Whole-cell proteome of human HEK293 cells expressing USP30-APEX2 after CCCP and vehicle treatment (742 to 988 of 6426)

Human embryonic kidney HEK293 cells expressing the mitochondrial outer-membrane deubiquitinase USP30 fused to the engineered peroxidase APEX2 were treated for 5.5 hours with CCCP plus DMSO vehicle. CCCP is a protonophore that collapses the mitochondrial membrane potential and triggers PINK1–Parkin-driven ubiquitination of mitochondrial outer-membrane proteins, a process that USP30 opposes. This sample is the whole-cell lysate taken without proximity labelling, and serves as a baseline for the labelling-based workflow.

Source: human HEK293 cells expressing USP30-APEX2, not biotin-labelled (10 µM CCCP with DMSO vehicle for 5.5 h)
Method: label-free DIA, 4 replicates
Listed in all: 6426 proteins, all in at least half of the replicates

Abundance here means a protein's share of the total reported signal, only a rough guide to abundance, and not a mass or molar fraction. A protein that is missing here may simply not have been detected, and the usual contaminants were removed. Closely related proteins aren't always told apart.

Gene	Share (%)
VPS29	0.022
SUPT6H	0.022
ECHS1	0.022
SF3A1	0.022
CHMP1A	0.022
HCFC1	0.022
WASH6P	0.022
SKP1	0.022
TXNL1	0.022
ARPC4	0.022
CORO1C	0.022
CAPRIN1	0.022
UBE2K	0.021
KCTD12	0.021
STRAP	0.021
HSD17B4	0.021
DNAJA2	0.021
SERPINB6	0.021
RTRAF	0.021
EBP	0.021
PSMD2	0.021
SF3A3	0.021
AIMP1	0.021
SLC16A1	0.021
USP14	0.021
PPIH	0.021
CNDP2	0.021
DNM1L	0.021
GMPS	0.021
SLC25A11	0.021
TPT1	0.021
LSM8	0.021
EIF5B	0.021
SLC25A1	0.021
NDUFC2	0.021
PFDN6	0.021
PSMB5	0.021
DAZAP1	0.021
RPL36AL	0.021
PSMD1	0.021
SRSF11	0.021
MSH2	0.021
GSS	0.021
PUF60	0.021
FKBP10	0.021
SRRM2	0.021
SUCLG1	0.02
RPA2	0.02
ANXA7	0.02
HK1	0.02
CSNK2B	0.02
ASNS	0.02
RBM4	0.02
KRT8	0.02
COQ6	0.02
SRRM1	0.02
TARDBP	0.02
IDH1	0.02
TIAL1	0.02
COTL1	0.02
HADH	0.02
TOMM22	0.02
VMA21	0.02
BRI3BP	0.02
ACAA2	0.02
DDX19A	0.02
FANCI	0.02
TLN1	0.02
ACOT7	0.02
SEPTIN7	0.02
DSTN	0.02
ACTR3	0.02
JPT1	0.02
IMMT	0.02
HYOU1	0.02
FLNB	0.02
HSPH1	0.02
PSMD3	0.02
AIMP2	0.02
FARSA	0.019
ENSA	0.019
PITPNB	0.019
VPS4B	0.019
SYNGR2	0.019
CSDE1	0.019
WDR1	0.019
MPG	0.019
RPS6KA3	0.019
TXNDC12	0.019
PPM1G	0.019
TMX1	0.019
ERP29	0.019
DNAJA1	0.019
TFRC	0.019
BUB1	0.019
ADRM1	0.019
NDUFB10	0.019
EPB41L2	0.019
SMC1A	0.019
IDH3G	0.019
BLVRA	0.019
PPAT	0.019
GNL3	0.019
UPF1	0.019
CNN3	0.019
ERH	0.019
TBL1XR1	0.019
DCXR	0.019
CCDC124	0.019
POLD3	0.019
PSMD10	0.019
ZRANB2	0.019
ABCF1	0.019
SH3BGRL3	0.019
DLST	0.019
ADK	0.019
SDHB	0.019
BZW1	0.019
PAFAH1B2	0.019
GTF2I	0.019
EBNA1BP2	0.019
CHCHD3	0.019
ARL3	0.019
ACIN1	0.018
SF3B6	0.018
PRKACA	0.018
KRT18	0.018
CCAR2	0.018
NECAP2	0.018
MACF1	0.018
EFTUD2	0.018
TNPO1	0.018
DPYSL2	0.018
PSMB3	0.018
RPA3	0.018
DPYSL5	0.018
RRM1	0.018
PGM1	0.018
SEPTIN9	0.018
RAD23A	0.018
SCO1	0.018
SNU13	0.018
LUC7L2	0.018
DRAP1	0.018
KIFC1	0.018
COMT	0.018
HADHA	0.018
ZMPSTE24	0.018
RALYL	0.018
DNAJC9	0.018
UFC1	0.018
SGTA	0.018
NUDT5	0.018
MRTO4	0.018
LETM1	0.018
CUL4B	0.018
TMED9	0.018
ATP5MK	0.018
AIP	0.018
EIF5	0.018
U2SURP	0.018
CSNK2A1	0.018
ARCN1	0.018
TRA2A	0.018
THRAP3	0.018
NDUFA4	0.018
PGM3	0.017
SURF4	0.017
EIF3J	0.017
RBX1	0.017
SNRPB2	0.017
CSTF2	0.017
SERPINH1	0.017
CBFB	0.017
CHD4	0.017
PSMD12	0.017
RAB35	0.017
RBM12	0.017
TRMT112	0.017
WBP11	0.017
HADHB	0.017
MTA2	0.017
GDI1	0.017
PGM2	0.017
MCTS1	0.017
MCM5	0.017
NAA15	0.017
DAD1	0.017
DNAJB1	0.017
NCBP1	0.017
ATP6V1A	0.017
BAG6	0.017
PDCD4	0.017
IPO4	0.017
IDE	0.017
TYMS	0.017
SCP2	0.017
SMN1	0.017
FUBP3	0.017
MCM2	0.017
NUP50	0.017
TCEA1	0.017
PREP	0.017
CMC1	0.017
HDGFL2	0.017
PPIL1	0.017
SBDS	0.017
HNRNPUL2	0.017
NSUN2	0.017
CLIC4	0.017
SON	0.017
CHORDC1	0.017
NDUFA10	0.017
ANXA11	0.017
CLNS1A	0.017
LAP3	0.017
SF3A2	0.017
SF1	0.017
DYNC1LI1	0.017
NMT1	0.017
POTEE	0.016
TMED10	0.016
CSTB	0.016
MGST2	0.016
COPE	0.016
CKMT1A	0.016
KIF5B	0.016
AP1B1	0.016
MAD1L1	0.016
RPS27L	0.016
DRG1	0.016
TSPAN3	0.016
LONP1	0.016
TMEM97	0.016
QKI	0.016
SMARCA5	0.016
FHL1	0.016
EIF3H	0.016
ABCE1	0.016
TOP2A	0.016
SLC25A10	0.016
XPOT	0.016
ESYT1	0.016
STRBP	0.016
MAP7	0.016
CARHSP1	0.016
UQCRC2	0.016